# KANSL3 – KAT8 regulatory NSL complex subunit 3, Homo sapiens

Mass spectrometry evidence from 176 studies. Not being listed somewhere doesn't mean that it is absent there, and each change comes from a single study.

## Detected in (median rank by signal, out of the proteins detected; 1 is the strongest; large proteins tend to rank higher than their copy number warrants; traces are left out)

- alveolar type 2 epithelial cells; rank 280 of 2600 (1 study)
- decidua; rank 890 of 1900 (1 study)
- OCI-Ly1 cells; rank 2500 of 7900 (1 study)
- MOLM-13 cells; rank 2100 of 3800 (1 study)
- CD4+ T cells; rank 3000 of 7700 (1 study)
- MOLT-4 cells; rank 2900 of 5600 (2 studies, 2000 to 3900)
- Flp-In T-REx 293 cells; rank 3600 of 8300 (1 study)
- SUM159PT cells; rank 3100 of 5600 (1 study)
- MDA-MB-231-LM2 cells; rank 3100 of 5600 (1 study)
- BT-474 cells; rank 3200 of 5600 (1 study)
- T-ALL cells; rank 3700 of 7500 (1 study)
- NALM-6 cells; rank 3800 of 8100 (1 study)
- MM.1S cells; rank 3900 of 8300 (1 study)
- cultured cancer cells; rank 4000 of 8300 (1 study)
- Merkel cell carcinoma xenograft tumor (Homo sapiens with Mus musculus); rank 4600 of 11000 (1 study)
- SK-BR-3 cells; rank 3300 of 5600 (1 study)
- skeletal muscle; rank 3200 of 5100 (1 study)
- iPSC-derived midbrain progenitor cells; rank 3700 of 6700 (1 study)
- MCF10A cells; rank 3400 of 5600 (1 study)
- A549-ACE2 cells; rank 3600 of 6300 (1 study)
- 1321N1 cells; rank 4800 of 11000 (1 study)
- OCI-AML2 cells; rank 3100 of 4400 (1 study)
- T47D cells; rank 3500 of 5600 (1 study)
- OVCAR-8 cells; rank 3600 of 6000 (1 study)
- Kasumi-1 cells; rank 3100 of 4500 (1 study)
- giant cell tumor of bone cells; rank 4000 of 7000 (1 study)
- KYSE-270 cells; rank 4300 of 8300 (1 study)
- embryoid bodies; rank 4100 of 7200 (1 study)
- RKO cells; rank 4100 of 7400 (1 study)
- MIA PaCa-2 cells; rank 4000 of 7000 (1 study)
- U937 cells; rank 4100 of 7300 (1 study)
- A549 cells (Homo sapiens with Influenza A virus); rank 4500 of 8600 (1 study)
- embryonic stem cells; rank 4400 of 8000 (2 studies, 4200 to 4500)
- lentoid bodies; rank 4600 of 8700 (1 study)
- ovarian clear cell carcinoma cells; rank 3900 of 6100 (1 study)
- K562 cells; rank 4200 of 7400 (6 studies, 990 to 5500)
- A549-ACE2 cells (Homo sapiens with Severe acute respiratory syndrome coronavirus 2); rank 3900 of 6300 (1 study)
- A549 cells (Homo sapiens with Human adenovirus C serotype 5); rank 3700 of 5600 (1 study)
- Huh7 cells; rank 4700 of 9000 (4 studies, 4700 to 6300)
- HepG2 cells; rank 4400 of 7800 (3 studies, 2800 to 5400)
- JJN-3 cells; rank 4600 of 8400 (1 study)
- Jurkat cells; rank 4400 of 7500 (7 studies, 2400 to 5600)
- SK-N-BE(2) cells; rank 4000 of 6000 (1 study)
- IMR-90 cells; rank 4800 of 8800 (1 study)
- D283 Med cells; rank 5000 of 9600 (1 study)
- osteosarcoma cells; rank 4300 of 7100 (1 study)
- 293T cells; rank 4500 of 7600 (1 study)
- LNCaP AI cells; rank 4300 of 6700 (1 study)
- MDA-MB-468 cells; rank 4700 of 8200 (2 studies, 3300 to 6100)
- 293T cells (Homo sapiens with Severe acute respiratory syndrome coronavirus 2); rank 4500 of 7600 (1 study)
- NCI-H929 cells; rank 4800 of 8500 (1 study)
- SEM cells; rank 4700 of 8100 (1 study)
- U2OS cells; rank 4600 of 7800 (4 studies, 4000 to 5200)
- HT-1080 cells; rank 4800 of 8500 (2 studies, 4600 to 5100)
- induced pluripotent stem cells; rank 4600 of 7800 (8 studies, middle half 4500 to 5100)
- HMC3 cells; rank 4800 of 8200 (1 study)
- MD55A3 cells; rank 4600 of 7700 (1 study)
- MDA-MB-231 cells; rank 4700 of 7800 (4 studies, 2800 to 6200)
- skin tumor; rank 4300 of 6500 (1 study)
- KBM-7 cells; rank 4600 of 7500 (1 study)
- iPSC-derived cardiomyocytes; rank 5600 of 11000 (1 study)
- CD34+ hematopoietic stem/progenitor cells; rank 4500 of 7000 (1 study)
- SK-MEL-28 cells; rank 5600 of 11000 (1 study)
- HAP1 cells; rank 4600 of 7100 (4 studies, 2600 to 5100)
- fibroblasts (Homo sapiens with Murine respirovirus); rank 4600 of 7300 (1 study)
- TEX cells; rank 4500 of 6800 (1 study)
- RC-K8 cells; rank 4800 of 7800 (1 study)
- Huh7 cells (Homo sapiens with Severe acute respiratory syndrome coronavirus 2); rank 4800 of 7600 (1 study)
- iPSC-derived neural cells; rank 5000 of 8300 (1 study)
- A375 cells; rank 5100 of 8500 (2 studies, 4800 to 5300)
- foreskin fibroblasts; rank 5200 of 9000 (1 study)
- MCF-7 cells; rank 4800 of 7400 (1 study)
- NB1 cells; rank 4600 of 6700 (1 study)
- HEK293T cells; rank 4900 of 7600 (7 studies, 3200 to 5500)
- lymphoma cell lines; rank 5400 of 9100 (1 study)
- neural progenitor cells; rank 4900 of 7500 (2 studies, 4800 to 5000)
- fibroblasts; rank 4900 of 7500 (2 studies, 4600 to 5300)
- mesenchymal stem cells; rank 4800 of 7200 (2 studies, 4800 to 4900)
- cancer cell lines; rank 4900 of 7300 (1 study)
- LS180 cells; rank 6000 of 11000 (1 study)
- cultured breast cell line; rank 4800 of 6900 (1 study)
- HEK293 cells; rank 5500 of 8900 (7 studies, 3900 to 6400)
- bone marrow mesenchymal stem cells; rank 4900 of 7100 (1 study)
- medulloblastoma; rank 5100 of 7700 (2 studies, 4700 to 5500)
- SU.86.86 cells; rank 5200 of 7900 (1 study)
- HCT116 cells; rank 5400 of 8300 (5 studies, 4500 to 5500)
- SH-SY5Y cells; rank 5500 of 8700 (5 studies, 1400 to 6300)
- induced neurons; rank 5300 of 7800 (2 studies, 3800 to 6800)
- mobilized peripheral blood CD34+ cells; rank 5400 of 8300 (1 study)
- LP-1 cells; rank 5500 of 8100 (1 study)
- COR-L24 cells; rank 5600 of 8500 (1 study)
- TT cells; rank 5500 of 8100 (1 study)
- medulloblastoma tumor; rank 5600 of 8300 (1 study)
- LS1034 cells; rank 5500 of 7900 (1 study)
- OPM-2 cells; rank 5600 of 8100 (1 study)
- leukemic stem/progenitor cells; rank 5500 of 7800 (1 study)
- SK-MEL-2 cells; rank 5600 of 8000 (1 study)
- LPS141 cells; rank 5700 of 8200 (1 study)
- MAST109 cells; rank 6000 of 8700 (1 study)
- Mast97 cells; rank 6000 of 8700 (1 study)
- prostate cancer cells; rank 6500 of 9600 (1 study)
- NCI-H660 cells; rank 6600 of 9500 (1 study)

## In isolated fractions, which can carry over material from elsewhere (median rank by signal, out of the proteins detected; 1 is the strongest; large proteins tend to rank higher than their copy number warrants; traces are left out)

- Huh7 cells, nucleus; rank 1300 of 4200 (1 study)

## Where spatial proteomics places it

- nucleus; NCI-H1568 cells, NCI-H2009 cells, NCI-H727 cells, Flp-In 293 cells, U2OS cells

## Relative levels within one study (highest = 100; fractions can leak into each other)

- HCC1569 cells 100, HCC1187 cells 87, HCC1937 cells 75, HCC1954 cells 74, down to SK-BR-3 cells 51
- HCC1599 cells 100, MDA-MB-453 cells 70, HCC2157 cells 58, MDA-MB-468 cells 55, down to SUM185PE cells 51
- KYSE-270 cells 100, COR-L24 cells 52, SU.86.86 cells 47, TT cells 42
- fractions of neural stem cells: nucleus 100, whole 35, cytosol 23

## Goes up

- human A1847 ovarian cancer cells | dBET6-resistant vs parental | 4.4-fold (n=4)
- human A1847 ovarian cancer cells | thalidomide-degrader-resistant vs parental | 4-fold (n=4)
- embryoid bodies differentiated from human hi12 iPSCs vs human hi12 induced pluripotent stem cells | embryoid bodies vs iPSCs | 1.3-fold (n=3)
- human HEK293T cells | chronic heat stress 39 °C for 1 day vs 37 °C, wild type | 1.8-fold (n=3)
- human HEK293T cells | MG132 vs DMSO in complete medium | 2-fold (n=4)
- human HEK293T cells | MLN4924 vs DMSO in complete medium | 1.8-fold (n=4)
- human HFFF-TERT fibroblasts | MG132 (from 2 h after infection) vs no MG132, in vaccinia virus infection at 12 h | 1.6-fold (n=3)
- H9 human embryonic stem cells differentiating into induced neurons by NGN2 induction | day 1 vs day 0 of neuronal differentiation | 1.3-fold (n=2)
- H9 human embryonic stem cells differentiating into induced neurons by NGN2 induction | day 6 vs day 0 of neuronal differentiation | 1.5-fold (n=2)
- human induced pluripotent stem cells 201B7 vs human dermal fibroblasts HDF1388 in culture | iPSC 201B7 vs parental dermal fibroblasts | 3.3-fold (n=3)
- early-stage non-small cell lung cancer tumours | large cell neuroendocrine carcinoma vs adenocarcinoma | 1.4-fold (n=10)
- human MOLM-14 acute myeloid leukemia cells | crenolanib plus HPI-1 combination vs DMSO control | 1.3-fold (n=3)
- human pancreatic ductal adenocarcinoma cells | sotorasib plus JWJ-01-306 vs sotorasib alone (5 days) | 2.1-fold (n=3)
- human PC3 prostate cancer cells vs human RWPE-1 benign prostate epithelial cells | PC3 prostate cancer cells vs benign RWPE-1 cells, both in MEM | 1.6-fold (n=3)
- human SKOV3-IP1 ovarian cancer cells | 500 nM decitabine vs untreated | 2.7-fold (n=3)
- chromatin fraction of human U2OS cells | H2O2 (60 min) vs untreated | 2-fold (n=4)

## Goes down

- human 1BR3-hTERT immortalized fibroblasts | 6 Gy irradiation (48 h) vs untreated, in PBRM1 knockout cells | 1.8-fold (n=2)
- human A375 melanoma cells | gemcitabine (20 nM, 24 h) vs untreated | 1.5-fold (n=3)
- primary B cells isolated from human peripheral blood and cultured | EBV infection (7 days) vs uninfected | 1.4-fold (n=3)
- primary B cells isolated from human peripheral blood and cultured | EBV infection (14 days) vs uninfected | 1.5-fold (n=3)
- surgically resected breast tissue from patients with triple-negative breast cancer | triple-negative breast tumor vs matched adjacent non-tumor tissue | 1.9-fold (n=9)
- human Calu-3 cells | SARS-CoV-2 infection (24 h) vs mock | 1.4-fold (n=3)
- brain microvessels isolated from post-mortem human cortex | development group (neonates and infants) vs children and adults | 17-fold (n=10)
- 10-week cortical organoids differentiated from human induced pluripotent stem cells vs human induced pluripotent stem cells (UCLiOO017-A-1 line) | cortical organoids (IDMA medium) vs undifferentiated iPSCs | quantified only in iPSC (n=3)
- human HEK293T cells | cysteine-free medium vs complete medium (24 h) | 1.7-fold (n=4)
- human HT29 colorectal cancer cells | PHD2 and GSTP1 double knockout vs control | 2.1-fold (n=3)
- human Huh7.5 hepatoma cells transduced with lentivirus | Zika virus infection vs mock, in empty-vector control cells | quantified only in control mock (n=4)
- human Huh7.5 hepatoma cells transduced with lentivirus | dengue virus 2 infection vs mock, in empty-vector control cells | quantified only in control mock (n=5)
- NP-40-insoluble fraction of human IMR90 lung fibroblasts | replicative senescent vs proliferative | 1.6-fold (n=4)
- NP-40-insoluble fraction of human IMR90 lung fibroblasts | replicative senescent vs proliferative, both ATP-supplemented | 1.6-fold (n=4)
- proliferative early-passage human IMR90 lung fibroblasts | Inflachromene (5 days) vs untreated | 2.2-fold (n=3)
- proliferative early-passage human IMR90 lung fibroblasts | DMAG-17 (3 days) vs untreated | 1.5-fold (n=3)
- proliferative early-passage human IMR90 lung fibroblasts | serum starvation (0.01% FBS, 1 day) vs complete medium | 1.5-fold (n=3)
- induced hepatocytes differentiated from human iPSCs in culture vs human induced pluripotent stem cells | induced hepatocytes vs iPSCs, both control | quantified only in iPSC control (n=5)
- human hiPSC-derived Ngn2-induced neurons vs human hiPSCs | Ngn2-induced neurons (18 days) vs hiPSCs | 2.3-fold (n=2)
- human iPSC-derived cells carrying doxycycline-inducible NGN2, cultured feeder-free | day 7 of neuronal induction vs undifferentiated iPSCs | 1.9-fold (n=3)
- human iPSC-derived cells carrying doxycycline-inducible NGN2, cultured feeder-free | day 14 of neuronal induction vs undifferentiated iPSCs | 1.7-fold (n=3)
- human induced pluripotent stem cells differentiated into keratinocytes in culture | day 17 of differentiation vs day 0 | 2-fold (n=5)
- human KOLF2.1J iPSCs differentiated into neurons in culture | day 10 of neuronal differentiation vs undifferentiated iPSCs | 1.5-fold (n=5)
- human KOLF2.1J iPSCs differentiated into neurons in culture | day 14 of neuronal differentiation vs undifferentiated iPSCs | 1.8-fold (n=5)
- human KOLF2.1J iPSCs differentiated into neurons in culture | day 21 of neuronal differentiation vs undifferentiated iPSCs | 2.1-fold (n=5)
- human KOLF2.1J iPSCs differentiated into neurons in culture | day 28 of neuronal differentiation vs undifferentiated iPSCs | 2.7-fold (n=5)
- human Ff-I01 iPSCs differentiated into hepatocyte-like cells in 2D culture | day 13 of differentiation vs day 0 iPSCs | 1.5-fold (n=3)
- human Ff-I01 iPSCs differentiated into hepatocyte-like cells in 2D culture | day 21 of differentiation vs day 0 iPSCs | 1.9-fold (n=3)
- human jejunal enteroids derived from adult stem cells | apical-out suspension culture vs Matrigel culture, both in differentiation medium for 6 days | quantified only in Matrigel enteroids (n=4)
- NP-40-soluble proteins of human K562 cells | heat shock (0 h recovery) vs mock shock | 1.7-fold (n=3)
- NP-40-soluble proteins of human K562 cells | heat shock (1 h recovery) vs mock shock | 1.4-fold (n=3)
- NP-40-soluble proteins of human K562 cells | heat shock (2 h recovery) vs mock shock | 1.4-fold (n=3)
- human MDA-MB-231 breast cancer cells | palbociclib (7 days) vs DMSO, in serum-containing medium | 1.7-fold (n=2)
- human MDA-MB-231 breast cancer cells | palbociclib (7 days) vs DMSO, serum-free medium for the last 24 h | 1.5-fold (n=3)
- human MDA-MB-231 breast cancer cells | WEHI-092 (6 h) vs DMSO | 1.9-fold (n=5)
- human PaTu-8902 pancreatic cancer cells | 5 uM brequinar (7 days) vs DMSO | 1.6-fold (n=3)
- human ReNcell neural stem cells differentiated into neurons | day 3 vs day 0 of neuronal induction, 2D culture | 1.5-fold (n=2)
- human ReNcell neural stem cells differentiated into neurons | day 8 vs day 0 of neuronal induction, 2D culture | 1.8-fold (n=2)
- human ReNcell neural stem cells differentiated into neurons | day 18 vs day 0 of neuronal induction, 2D culture | 2-fold (n=2)
- human SH-SY5Y neuroblastoma cells | differentiation for 10 days vs undifferentiated, wild type | 2-fold (n=3)
- human SK-N-BE2 neuroblastoma cells | VZV infection (48 h) vs uninfected | 1.5-fold (n=12)
- human SW1222 colorectal cancer cells | hypoxia vs normoxia, both at pH 6.4 | 1.8-fold (n=3)
- human VL-17A cells (HepG2 derivative overexpressing alcohol dehydrogenase and CYP2E1) | 100 mM ethanol for 48 h vs untreated | 1.5-fold (n=5)

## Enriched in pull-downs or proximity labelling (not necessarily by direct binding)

- streptavidin pull-downs of BioID-labelled proteins from human Flp-In T-REx 293 cells | PIH1D1 BioID vs EGFP BioID, with FBS | 3.4-fold (n=3)
- streptavidin pull-downs of BioID-labelled proteins from human Flp-In T-REx 293 cells | PIH1D1 BioID vs EGFP BioID, starvation | 3.3-fold (n=3)
- streptavidin pull-downs from human HEK293T cells transiently expressing BirA* fusion proteins | HDAC1-BirA* pull-down vs BirA*-NLS | quantified only in HDAC1 bait (n=3)
- streptavidin pull-downs from human HEK293T (Flp-In T-REx 293) cells with tetracycline-induced expression of the biotin ligase BirA*, grown with biotin | PSMA4-BirA* pull-down vs BirA* alone | 2.6-fold (n=4)
- streptavidin pull-downs of biotinylated proteins from human HEK293T cells expressing miniTurbo fusions | MAFG miniTurbo pull-down (DMSO) vs NLS-miniTurbo control | 41-fold (n=2)
- neutravidin pull-downs of biotinylated proteins from human NB4 cells expressing BirA ligase | C/EBPα p42-BirA vs BirA alone | 4.1-fold (n=8)
- neutravidin pull-downs of biotinylated proteins from human NB4 cells expressing BirA ligase | C/EBPα p30-BirA vs BirA alone | 2.7-fold (n=4)
- streptavidin pull-downs of biotinylated proteins from human RKO cells expressing TurboID-TRIM52 vs streptavidin pull-downs of biotinylated proteins from human RKO cells expressing TurboID-EGFP | TurboID-TRIM52 pull-down vs TurboID-EGFP pull-down, both untreated | quantified only in TRIM52 untreated (n=3)
- anti-FLAG pull-downs from human THP1 cells | FLAG-KANSL2 pull-down vs parental cells without tag | 31-fold (n=4)
- anti-FLAG pull-downs from human THP1 cells | FLAG-KANSL3 pull-down vs parental cells without tag | 260-fold (n=4)
- anti-FLAG pull-downs from human THP1 cells | FLAG-KAT8 pull-down vs parental cells without tag | 14-fold (n=4)
- streptavidin pull-downs from human U2OS cell lines stably expressing TurboID constructs | TurboID-PML wild type vs TurboID alone | quantified only in PML WT (n=3)
- streptavidin pull-downs from human U2OS cell lines stably expressing TurboID constructs | TurboID-PML 3MAS mutant vs TurboID alone | quantified only in PML 3MAS (n=3)

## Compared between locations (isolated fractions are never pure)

- Homo sapiens CD4+ T cells | nucleus vs cytosol, resting cells | 6.2-fold higher (n=3)
- human neural stem cells | nucleus vs whole cell input | 2.8-fold higher (n=4)
- human neural stem cells | nucleus vs cytosol | 4.1-fold higher (n=4)

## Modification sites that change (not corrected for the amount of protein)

- K519 acetylation (Q9P2N6): human JJN3 multiple myeloma cells | KANSL2 knockout vs wild type | 1.8-fold lower (n=4)
- S511 phosphorylation (Q9P2N6): human BL-2 Burkitt lymphoma cells | 30 min anti-IgM stimulation vs unstimulated, both with DMSO solvent | 1.8-fold lower (n=2)
- S511 phosphorylation (Q9P2N6): human Jurkat T cells | activation for 15 min vs unstimulated | 2.3-fold lower (n=3)
- S511 phosphorylation (Q9P2N6): human pancreatic ductal adenocarcinoma cells | copanlisib (24 h) vs vehicle control (24 h) | 3-fold higher (n=3)
- S511 phosphorylation (Q9P2N6): human pancreatic ductal adenocarcinoma cells | copanlisib plus subasumstat (24 h) vs vehicle control (24 h) | 3.7-fold higher (n=3)
- S511 and/or S515 phosphorylation (Q9P2N6): human A549 cells | HBSS starvation (1 h) vs fed DMEM | 2.5-fold higher (n=6)
- S511 and/or S515 phosphorylation (Q9P2N6): human BT-474 cells | 10% serum (10 min) vs untreated | 1.6-fold lower (n=4)
- S511 and/or S515 phosphorylation (Q9P2N6): human cardiac myocytes (HCM) in culture | 10% serum (10 min) vs untreated | 9.1-fold lower (n=4)
- S511 and/or S515 phosphorylation (Q9P2N6): human DLD-1 cells | 10% serum (10 min) vs untreated | 2.9-fold lower (n=4)
- S511 and/or S515 phosphorylation (Q9P2N6): human HEK293 cells | MK2206 Akt inhibitor vs DMSO, both with IGF1 | 1.7-fold higher (n=3)
- S511 and/or S515 phosphorylation (Q9P2N6): human HepG2 cells | 10% serum (10 min) vs untreated | 2.4-fold lower (n=4)
- S511 and/or S515 phosphorylation (Q9P2N6): human MIA PaCa-2 cells | 10% serum (10 min) vs untreated | 2.1-fold lower (n=4)
- S511 and/or S515 phosphorylation (Q9P2N6): human retinal pigment epithelial cells | USP7 inhibitor (2 h) vs untreated | 1.9-fold higher (n=3)
- S511 and/or S515 phosphorylation (Q9P2N6): human retinal pigment epithelial cells | USP7 inhibitor (4 h) vs untreated | 2.7-fold higher (n=2)
- S511 and/or S515 phosphorylation (Q9P2N6): human retinal pigment epithelial cells | okadaic acid vs untreated | 1.6-fold higher (n=3)
- S511 and/or S515 phosphorylation (Q9P2N6): human SH-SY5Y neuroblastoma cells, serum-starved for 4 h | insulin (10 nM, 15 min) vs unstimulated | 2.4-fold lower (n=5)
- S511 and/or S515 phosphorylation (Q9P2N6): human SH-SY5Y neuroblastoma cells, serum-starved for 4 h | IGF-1 (10 nM, 15 min) vs unstimulated | 2.2-fold lower (n=6)
- S511 and/or S515 phosphorylation (Q9P2N6): human SH-SY5Y neuroblastoma cells, serum-starved for 4 h | 1Ins analog (10 nM, 15 min) vs unstimulated | 2-fold lower (n=6)
- S511 and/or S515 phosphorylation (Q9P2N6): human U251 glioblastoma cells | 10 µM ALGERNON (72 h) vs untreated | 1.8-fold lower (n=4)
- S515 phosphorylation (Q9P2N6): human BL-2 Burkitt lymphoma cells | 30 min anti-IgM stimulation vs unstimulated, both with DMSO solvent | 1.6-fold lower (n=2)
- S515 phosphorylation (Q9P2N6): human pancreatic ductal adenocarcinoma cells | copanlisib (24 h) vs vehicle control (24 h) | 2.3-fold higher (n=3)
- S515 phosphorylation (Q9P2N6): human pancreatic ductal adenocarcinoma cells | copanlisib plus subasumstat (24 h) vs vehicle control (24 h) | 2.6-fold higher (n=3)
- S523 phosphorylation (Q9P2N6): human RPE1 epithelial cells | DYRK1B-SFB overexpression (doxycycline, 36 h) vs DYRK1B control line | 1.4-fold lower (n=2)
- S523 phosphorylation (Q9P2N6): human pluripotent stem cells differentiating into cerebral organoids | 8 days vs 0 min of differentiation | 1.6-fold higher (n=4)
- S527 phosphorylation (Q9P2N6): human HaCaT cells | 10% serum (10 min) vs untreated | 45-fold higher (n=4)
- S536 and/or S540 phosphorylation (Q9P2N6): human RPE-1 retinal pigment epithelial cells | DYRK1A(WT)-SFB overexpression vs parental | 2.9-fold lower (n=4)
- S536 and/or S540 phosphorylation (Q9P2N6): human RPE-1 retinal pigment epithelial cells | kinase-dead DYRK1A(K188R)-SFB vs wild-type DYRK1A-SFB overexpression | 2.7-fold higher (n=4)
- S540 phosphorylation (Q9P2N6): human 59M ovarian cancer cells | CT45 siRNA vs control siRNA, untreated | 1.6-fold higher (n=4)
- S540 phosphorylation (Q9P2N6): human A549-ACE2 cells | SARS-CoV-2 infection (24 h) vs mock | 1.8-fold lower (n=3)
- S632 phosphorylation (Q9P2N6): human HCT116 cells | Salmonella infection (30 min) vs uninfected | 1.8-fold lower (n=3)
- S633 phosphorylation (Q9P2N6): human HCT116 cells | Salmonella infection (30 min) vs uninfected | 1.6-fold lower (n=3)
- S773 phosphorylation (Q9P2N6): human DLD-1 cells | 10% serum (10 min) vs untreated | 4.9-fold higher (n=4)
- S773 phosphorylation (Q9P2N6): human ML-1 cells | 10% serum (10 min) vs untreated | 2.5-fold higher (n=4)
- S773 phosphorylation (Q9P2N6): human skin-derived mast cells cultured from skin | SCF (8 min) vs untreated | 1.8-fold higher (n=3)
- S773 phosphorylation (Q9P2N6): human skin-derived mast cells cultured from foreskin tissue | SCF (8 min) vs untreated | 1.8-fold higher (n=3)
- S876 phosphorylation (Q9P2N6): human HepG2 cells | 10% serum (10 min) vs untreated | 260-fold lower (n=4)